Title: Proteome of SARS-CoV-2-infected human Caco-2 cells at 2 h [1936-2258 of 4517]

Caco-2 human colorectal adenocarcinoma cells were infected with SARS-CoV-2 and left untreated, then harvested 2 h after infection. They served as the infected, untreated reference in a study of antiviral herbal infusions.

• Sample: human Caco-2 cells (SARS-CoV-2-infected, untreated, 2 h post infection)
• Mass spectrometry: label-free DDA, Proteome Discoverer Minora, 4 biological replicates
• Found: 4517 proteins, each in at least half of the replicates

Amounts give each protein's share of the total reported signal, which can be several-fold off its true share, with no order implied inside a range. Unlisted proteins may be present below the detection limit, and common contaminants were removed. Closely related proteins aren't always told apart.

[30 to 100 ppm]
gene	protein id	description
AAAS	Q9NRG9	Aladin
AACS	Q86V21	Acetoacetyl-CoA synthetase
ABCF3	Q9NUQ8	ATP-binding cassette sub-family F member 3
ABHD11	Q8NFV4	sn-1-specific diacylglycerol lipase ABHD11
ABRACL	Q9P1F3	Costars family protein ABRACL
ACADSB	P45954	Short/branched chain specific acyl-CoA dehydrogenase, mitochondrial
ACBD3	Q9H3P7	Golgi resident protein GCP60
AK1	P00568	Adenylate kinase isoenzyme 1
ALAD	P13716	Delta-aminolevulinic acid dehydratase
ANAPC1	Q9H1A4	Anaphase-promoting complex subunit 1
ANKMY2	Q8IV38	Ankyrin repeat and MYND domain-containing protein 2
ANO6	Q4KMQ2	Anoctamin-6
AP3M1	Q9Y2T2	AP-3 complex subunit mu-1
APPL1	Q9UKG1	DCC-interacting protein 13-alpha
APPL2	Q8NEU8	DCC-interacting protein 13-beta
ARF5	P84085	ADP-ribosylation factor 5
ARFGAP2	Q8N6H7	ADP-ribosylation factor GTPase-activating protein 2
ARHGEF1	Q92888	Rho guanine nucleotide exchange factor 1
ARL1	P40616	ADP-ribosylation factor-like protein 1
ARL8B	Q9NVJ2	ADP-ribosylation factor-like protein 8B
ATAD1	Q8NBU5	Outer mitochondrial transmembrane helix translocase
ATE1	O95260	Arginyl-tRNA--protein transferase 1
ATG3	Q9NT62	Ubiquitin-like-conjugating enzyme ATG3
ATL2	Q8NHH9	Atlastin-2
ATP13A1	Q9HD20	Endoplasmic reticulum transmembrane helix translocase
ATP5IF1	Q9UII2	ATPase inhibitor, mitochondrial
ATP6V1H	Q9UI12	V-type proton ATPase subunit H
AURKA	O14965	Aurora kinase A
BCAM	P50895	Basal cell adhesion molecule
BCAS2	O75934	Pre-mRNA-splicing factor SPF27
BCS1L	Q9Y276	Mitochondrial chaperone BCS1
BMS1	Q14692	Ribosome biogenesis protein BMS1 homolog
BRI3BP	Q8WY22	BRI3-binding protein
BUD31	P41223	Protein BUD31 homolog
C11orf98	E9PRG8	Uncharacterized protein C11orf98
CAB39	Q9Y376	Calcium-binding protein 39
CARMIL1	Q5VZK9	F-actin-uncapping protein LRRC16A
CASP6	P55212	Caspase-6
CBFB	Q13951	Core-binding factor subunit beta
CCS	O14618	Copper chaperone for superoxide dismutase
CD2BP2	O95400	CD2 antigen cytoplasmic tail-binding protein 2
CD44	P16070	CD44 antigen
CD81	P60033	CD81 antigen
CDC73	Q6P1J9	Parafibromin
CDK11B	P21127	Cyclin-dependent kinase 11B
CDK5RAP1	Q96SZ6	Mitochondrial tRNA methylthiotransferase CDK5RAP1
CERT1	Q9Y5P4	Ceramide transfer protein
CHKA	P35790	Choline kinase alpha
CHMP3	Q9Y3E7	Charged multivesicular body protein 3
CIAO2B	Q9Y3D0	Cytosolic iron-sulfur assembly component 2B
CIP2A	Q8TCG1	Protein CIP2A
CKS1B	P61024	Cyclin-dependent kinases regulatory subunit 1
COA3	Q9Y2R0	Cytochrome c oxidase assembly factor 3 homolog, mitochondrial
COPS8	Q99627	COP9 signalosome complex subunit 8
CORO2A	Q92828	Coronin-2A
CTPS2	Q9NRF8	CTP synthase 2
CWC15	Q9P013	Spliceosome-associated protein CWC15 homolog
CXADR	P78310	Coxsackievirus and adenovirus receptor
CYP2S1	Q96SQ9	Cytochrome P450 2S1
CYRIB	Q9NUQ9	CYFIP-related Rac1 interactor B
DBR1	Q9UK59	Lariat debranching enzyme
DCTN3	O75935	Dynactin subunit 3
DDX39A	O00148	ATP-dependent RNA helicase DDX39A
DDX52	Q9Y2R4	Probable ATP-dependent RNA helicase DDX52
DIP2B	Q9P265	Disco-interacting protein 2 homolog B
DLG1	Q12959	Disks large homolog 1
DNAJB12	Q9NXW2	DnaJ homolog subfamily B member 12
DNAJC10	Q8IXB1	DnaJ homolog subfamily C member 10
DNAJC11	Q9NVH1	DnaJ homolog subfamily C member 11
DNAJC13	O75165	DnaJ homolog subfamily C member 13
DNPH1	O43598	5-hydroxymethyl-dUMP N-hydrolase
DNTTIP2	Q5QJE6	Deoxynucleotidyltransferase terminal-interacting protein 2
DPP9	Q86TI2	Dipeptidyl peptidase 9
DPY30	Q9C005	Protein dpy-30 homolog
DPYSL5	Q9BPU6	Dihydropyrimidinase-related protein 5
EDC3	Q96F86	Enhancer of mRNA-decapping protein 3
EED	O75530	Polycomb protein EED
EIF2B2	P49770	Translation initiation factor eIF2B subunit beta
EIF2B3	Q9NR50	Translation initiation factor eIF2B subunit gamma
EIF2B5	Q13144	Translation initiation factor eIF2B subunit epsilon
ELOC	Q15369	Elongin-C
EMC1	Q8N766	ER membrane protein complex subunit 1
ERGIC3	Q9Y282	Endoplasmic reticulum-Golgi intermediate compartment protein 3
ERLIN1	O75477	Erlin-1
ERLIN2	O94905	Erlin-2
ESYT2	A0FGR8	Extended synaptotagmin-2
EXOSC2	Q13868	Exosome complex component RRP4
EXOSC7	Q15024	Exosome complex component RRP42
EXOSC9	Q06265	Exosome complex component RRP45
FAH	P16930	Fumarylacetoacetase
FAHD1	Q6P587	Oxaloacetate tautomerase FAHD1, mitochondrial
FAM151A	Q8WW52	Protein FAM151A
FAM83F	Q8NEG4	Protein FAM83F
FAM98A	Q8NCA5	Protein FAM98A
FIP1L1	Q6UN15	Pre-mRNA 3'-end-processing factor FIP1
FKBP8	Q14318	Peptidyl-prolyl cis-trans isomerase FKBP8
FKBP9	O95302	Peptidyl-prolyl cis-trans isomerase FKBP9
FLII	Q13045	Protein flightless-1 homolog
FNTA	P49354	Protein farnesyltransferase/geranylgeranyltransferase type-1 subunit alpha
GADD45GIP1	Q8TAE8	Large ribosomal subunit protein mL64
GBA1	P04062	Lysosomal acid glucosylceramidase
GCA	P28676	Grancalcin
GCDH	Q92947	Glutaryl-CoA dehydrogenase, mitochondrial
GDI1	P31150	Rab GDP dissociation inhibitor alpha
GLRX5	Q86SX6	Glutaredoxin-related protein 5, mitochondrial
GMPPA	Q96IJ6	Mannose-1-phosphate guanylyltransferase regulatory subunit alpha
GMPR2	Q9P2T1	GMP reductase 2
GNA11	P29992	Guanine nucleotide-binding protein subunit alpha-11
GNG12	Q9UBI6	Guanine nucleotide-binding protein G(I)/G(S)/G(O) subunit gamma-12
GOLGA2	Q08379	Golgin subfamily A member 2
GOLM1	Q8NBJ4	Golgi membrane protein 1
GPAA1	O43292	GPI-anchor transamidase component GPAA1
GPC3	P51654	Glypican-3
GPKOW	Q92917	G-patch domain and KOW motifs-containing protein
GPRC5A	Q8NFJ5	Retinoic acid-induced protein 3
GSTA2	P09210	Glutathione S-transferase A2
GSTK1	Q9Y2Q3	Glutathione S-transferase kappa 1
GTF2F2	P13984	General transcription factor IIF subunit 2
GTF3C5	Q9Y5Q8	General transcription factor 3C polypeptide 5
GTPBP6	O43824	Putative GTP-binding protein 6
GYS1	P13807	Glycogen [starch] synthase, muscle
HDAC1	Q13547	Histone deacetylase 1
HDAC2	Q92769	Histone deacetylase 2
HEBP2	Q9Y5Z4	Heme-binding protein 2
HMGA2	P52926	High mobility group protein HMGI-C
HMOX1	P09601	Heme oxygenase 1
HS1BP3	Q53T59	HCLS1-binding protein 3
IGBP1	P78318	Immunoglobulin-binding protein 1
IGF2R	P11717	Cation-independent mannose-6-phosphate receptor
ILKAP	Q9H0C8	Integrin-linked kinase-associated serine/threonine phosphatase 2C
IMP4	Q96G21	U3 small nucleolar ribonucleoprotein protein IMP4
INF2	Q27J81	Inverted formin-2
IRF2BP2	Q7Z5L9	Interferon regulatory factor 2-binding protein 2
ITGA6	P23229	Integrin alpha-6
ITPR3	Q14573	Inositol 1,4,5-trisphosphate-gated calcium channel ITPR3
IWS1	Q96ST2	Protein IWS1 homolog
KDM1A	O60341	Lysine-specific histone demethylase 1A
KIF20A	O95235	Kinesin-like protein KIF20A
KIF2A	O00139	Kinesin-like protein KIF2A
KIFBP	Q96EK5	KIF-binding protein
KIFC1	Q9BW19	Kinesin-like protein KIFC1
L2HGDH	Q9H9P8	L-2-hydroxyglutarate dehydrogenase, mitochondrial
LAMTOR1	Q6IAA8	Ragulator complex protein LAMTOR1
LARP4	Q71RC2	La-related protein 4
LARP4B	Q92615	La-related protein 4B
LAS1L	Q9Y4W2	Ribosomal biogenesis protein LAS1L
LEMD3	Q9Y2U8	Inner nuclear membrane protein Man1
LGALS3BP	Q08380	Galectin-3-binding protein
LIG3	P49916	DNA ligase 3
LNPEP	Q9UIQ6	Leucyl-cystinyl aminopeptidase
LRRC1	Q9BTT6	Leucine-rich repeat-containing protein 1
LRRC40	Q9H9A6	Leucine-rich repeat-containing protein 40
LSM2	Q9Y333	U6 snRNA-associated Sm-like protein LSm2
LYPLA2	O95372	Acyl-protein thioesterase 2
LYRM4	Q9HD34	LYR motif-containing protein 4
MAN2A1	Q16706	Alpha-mannosidase 2
MAP1S	Q66K74	Microtubule-associated protein 1S
MAPKAPK2	P49137	MAP kinase-activated protein kinase 2
MCAT	Q8IVS2	Malonyl-CoA-acyl carrier protein transacylase, mitochondrial
METTL16	Q86W50	RNA N(6)-adenosine-methyltransferase METTL16
MGST1	P10620	Microsomal glutathione S-transferase 1
MMAB	Q96EY8	Corrinoid adenosyltransferase MMAB
MPZL1	O95297	Myelin protein zero-like protein 1
MRI1	Q9BV20	Methylthioribose-1-phosphate isomerase
MRPL14	Q6P1L8	Large ribosomal subunit protein uL14m
MRPL19	P49406	Large ribosomal subunit protein bL19m
MRPL2	Q5T653	Large ribosomal subunit protein uL2m
MRPL20	Q9BYC9	Large ribosomal subunit protein bL20m
MRPL22	Q9NWU5	Large ribosomal subunit protein uL22m
MRPL27	Q9P0M9	Large ribosomal subunit protein bL27m
MRPL47	Q9HD33	Large ribosomal subunit protein uL29m
MRPL53	Q96EL3	Large ribosomal subunit protein mL53
MRPS16	Q9Y3D3	Small ribosomal subunit protein bS16m
MRPS17	Q9Y2R5	Small ribosomal subunit protein uS17m
MRPS18A	Q9NVS2	Large ribosomal subunit protein mL66
MTAP	Q13126	S-methyl-5'-thioadenosine phosphorylase
MTPN	P58546	Myotrophin
MYO1E	Q12965	Unconventional myosin-Ie
NAA25	Q14CX7	N-alpha-acetyltransferase 25, NatB auxiliary subunit
NAPRT	Q6XQN6	Nicotinate phosphoribosyltransferase
NDUFA10	O95299	NADH dehydrogenase [ubiquinone] 1 alpha subcomplex subunit 10, mitochondrial
NDUFA5	Q16718	NADH dehydrogenase [ubiquinone] 1 alpha subcomplex subunit 5
NDUFA6	P56556	NADH dehydrogenase [ubiquinone] 1 alpha subcomplex subunit 6
NDUFB11	Q9NX14	NADH dehydrogenase [ubiquinone] 1 beta subcomplex subunit 11, mitochondrial
NDUFS8	O00217	NADH dehydrogenase [ubiquinone] iron-sulfur protein 8, mitochondrial
NELFCD	Q8IXH7	Negative elongation factor C/D
NELFE	P18615	Negative elongation factor E
NENF	Q9UMX5	Neudesin
NFATC2	Q13469	Nuclear factor of activated T-cells, cytoplasmic 2
NFKB1	P19838	Nuclear factor NF-kappa-B p105 subunit
NGDN	Q8NEJ9	Neuroguidin
NHP2	Q9NX24	H/ACA ribonucleoprotein complex subunit 2
NIP7	Q9Y221	60S ribosome subunit biogenesis protein NIP7 homolog
NOL7	Q9UMY1	U3 small nucleolar RNA-associated protein NOL7
NPM3	O75607	Nucleoplasmin-3
NTMT1	Q9BV86	N-terminal Xaa-Pro-Lys N-methyltransferase 1
NUBP1	P53384	Cytosolic Fe-S cluster assembly factor NUBP1
NUP35	Q8NFH5	Nucleoporin NUP35
NUP62	P37198	Nuclear pore glycoprotein p62
NUP85	Q9BW27	Nuclear pore complex protein Nup85
NUSAP1	Q9BXS6	Nucleolar and spindle-associated protein 1
OCLN	Q16625	Occludin
OSBPL3	Q9H4L5	Oxysterol-binding protein-related protein 3
OXSR1	O95747	Serine/threonine-protein kinase OSR1
P4HA2	O15460	Prolyl 4-hydroxylase subunit alpha-2
PAF1	Q8N7H5	RNA polymerase II-associated factor 1 homolog
PAIP1	Q9H074	Polyadenylate-binding protein-interacting protein 1
PAWR	Q96IZ0	PRKC apoptosis WT1 regulator protein
PEA15	Q15121	Astrocytic phosphoprotein PEA-15
PECR	Q9BY49	Peroxisomal trans-2-enoyl-CoA reductase
PFDN4	Q9NQP4	Prefoldin subunit 4
PFN2	P35080	Profilin-2
PHAX	Q9H814	Phosphorylated adapter RNA export protein
PIGS	Q96S52	GPI-anchor transamidase component PIGS
PIH1D1	Q9NWS0	PIH1 domain-containing protein 1
PLEKHG3	A1L390	Pleckstrin homology domain-containing family G member 3
PMVK	Q15126	Phosphomevalonate kinase
PODXL	O00592	Podocalyxin
POLR2C	P19387	DNA-directed RNA polymerase II subunit RPB3
POLR2H	P52434	DNA-directed RNA polymerases I, II, and III subunit RPABC3
PPAN	Q9NQ55	Suppressor of SWI4 1 homolog
PPCS	Q9HAB8	Phosphopantothenate--cysteine ligase
PPIH	O43447	Peptidyl-prolyl cis-trans isomerase H
PPP1CC	P36873	Serine/threonine-protein phosphatase PP1-gamma catalytic subunit
PPP1R10	Q96QC0	Serine/threonine-protein phosphatase 1 regulatory subunit 10
PPP1R7	Q15435	Protein phosphatase 1 regulatory subunit 7
PPP2R5D	Q14738	Serine/threonine-protein phosphatase 2A 56 kDa regulatory subunit delta isoform
PPP4C	P60510	Serine/threonine-protein phosphatase 4 catalytic subunit
PPP4R1	Q8TF05	Serine/threonine-protein phosphatase 4 regulatory subunit 1
PPP5C	P53041	Serine/threonine-protein phosphatase 5
PRKAR1A	P10644	cAMP-dependent protein kinase type I-alpha regulatory subunit
PRP4K	Q13523	Serine/threonine-protein kinase PRP4 homolog
PRPF31	Q8WWY3	U4/U6 small nuclear ribonucleoprotein Prp31
PRPS1	P60891	Ribose-phosphate pyrophosphokinase 1
PSIP1	O75475	PC4 and SFRS1-interacting protein
PSMG1	O95456	Proteasome assembly chaperone 1
PSMG2	Q969U7	Proteasome assembly chaperone 2
PTRH2	Q9Y3E5	Peptidyl-tRNA hydrolase 2, mitochondrial
PTRHD1	Q6GMV3	Putative peptidyl-tRNA hydrolase PTRHD1
PURA	Q00577	Transcriptional activator protein Pur-alpha
PUS7	Q96PZ0	Pseudouridylate synthase 7 homolog
PWP1	Q13610	Periodic tryptophan protein 1 homolog
QDPR	P09417	Dihydropteridine reductase
RAB25	P57735	Ras-related protein Rab-25
RAB8A	P61006	Ras-related protein Rab-8A
RAD23A	P54725	UV excision repair protein RAD23 homolog A
RALA	P11233	Ras-related protein Ral-A
RBM10	P98175	RNA-binding protein 10
RBM27	Q9P2N5	RNA-binding protein 27
RBM42	Q9BTD8	RNA-binding protein 42
RHOA	P61586	Transforming protein RhoA
RIC8A	Q9NPQ8	Chaperone Ric-8A
RIDA	P52758	2-iminobutanoate/2-iminopropanoate deaminase
RMDN3	Q96TC7	Regulator of microtubule dynamics protein 3
RNASEH2B	Q5TBB1	Ribonuclease H2 subunit B
RPE	Q96AT9	Ribulose-phosphate 3-epimerase
RRP15	Q9Y3B9	RRP15-like protein
RRP7A	Q9Y3A4	Ribosomal RNA-processing protein 7 homolog A
RTF2	Q9BY42	Replication termination factor 2
SAAL1	Q96ER3	Protein SAAL1
SACM1L	Q9NTJ5	Phosphatidylinositol-3-phosphatase SAC1
SCAF11	Q99590	Protein SCAF11
SCAMP2	O15127	Secretory carrier-associated membrane protein 2
SCO1	O75880	Protein SCO1 homolog, mitochondrial
SCYL1	Q96KG9	N-terminal kinase-like protein
SDAD1	Q9NVU7	Protein SDA1 homolog
SEPHS1	P49903	Selenide, water dikinase 1
SEPTIN8	Q92599	Septin-8
SF3A2	Q15428	Splicing factor 3A subunit 2
SH3GLB2	Q9NR46	Endophilin-B2
SLC12A2	P55011	Solute carrier family 12 member 2
SLC25A22	Q9H936	Mitochondrial glutamate carrier 1
SLTM	Q9NWH9	SAFB-like transcription modulator
SLX9	Q9NSI2	Ribosome biogenesis protein SLX9 homolog
SNRPA	P09012	U1 small nuclear ribonucleoprotein A
SNRPC	P09234	U1 small nuclear ribonucleoprotein C
SNRPF	P62306	Small nuclear ribonucleoprotein F
SNX1	Q13596	Sorting nexin-1
SNX30	Q5VWJ9	Sorting nexin-30
SPRYD4	Q8WW59	SPRY domain-containing protein 4
SPTLC1	O15269	Serine palmitoyltransferase 1
SRA1	Q9HD15	Steroid receptor RNA activator 1
SRC	P12931	Proto-oncogene tyrosine-protein kinase Src
STAT3	P40763	Signal transducer and activator of transcription 3
STRBP	Q96SI9	Spermatid perinuclear RNA-binding protein
STRN3	Q13033	Striatin-3
STUB1	Q9UNE7	E3 ubiquitin-protein ligase CHIP
SWAP70	Q9UH65	Switch-associated protein 70
SYPL1	Q16563	Synaptophysin-like protein 1
TACO1	Q9BSH4	Translational activator of cytochrome c oxidase 1
TCAF1	Q9Y4C2	TRPM8 channel-associated factor 1
TELO2	Q9Y4R8	Telomere length regulation protein TEL2 homolog
TFCP2	Q12800	Alpha-globin transcription factor CP2
TKFC	Q3LXA3	Triokinase/FMN cyclase
TMED2	Q15363	Transmembrane emp24 domain-containing protein 2
TMED4	Q7Z7H5	Transmembrane emp24 domain-containing protein 4
TMEM185B	Q9H7F4	Transmembrane protein 185B
TMEM214	Q6NUQ4	Transmembrane protein 214
TMEM245	Q9H330	Transmembrane protein 245
TMTC3	Q6ZXV5	Protein O-mannosyl-transferase TMTC3
TOR1AIP1	Q5JTV8	Torsin-1A-interacting protein 1
TPP1	O14773	Tripeptidyl-peptidase 1
TRA2A	Q13595	Transformer-2 protein homolog alpha
TRIP10	Q15642	Cdc42-interacting protein 4
TWF2	Q6IBS0	Twinfilin-2
TXNRD1	Q16881	Thioredoxin reductase 1, cytoplasmic
TYMS	P04818	Thymidylate synthase
UBE2V2	Q15819	Ubiquitin-conjugating enzyme E2 variant 2
UBLCP1	Q8WVY7	Ubiquitin-like domain-containing CTD phosphatase 1
UBQLN1	Q9UMX0	Ubiquilin-1
UBXN1	Q04323	UBX domain-containing protein 1
UQCRH	P07919	Cytochrome b-c1 complex subunit 6, mitochondrial
VPS25	Q9BRG1	Vacuolar protein-sorting-associated protein 25
VPS4A	Q9UN37	Vacuolar protein sorting-associated protein 4A
VPS4B	O75351	Vacuolar protein sorting-associated protein 4B
WASF2	Q9Y6W5	Actin-binding protein WASF2
WDHD1	O75717	WD repeat and HMG-box DNA-binding protein 1
XAB2	Q9HCS7	Pre-mRNA-splicing factor SYF1
XPNPEP3	Q9NQH7	Xaa-Pro aminopeptidase 3
YME1L1	Q96TA2	ATP-dependent zinc metalloprotease YME1L1
ZC3H18	Q86VM9	Zinc finger CCCH domain-containing protein 18
ZMPSTE24	O75844	CAAX prenyl protease 1 homolog
ZNF622	Q969S3	Cytoplasmic 60S subunit biogenesis factor ZNF622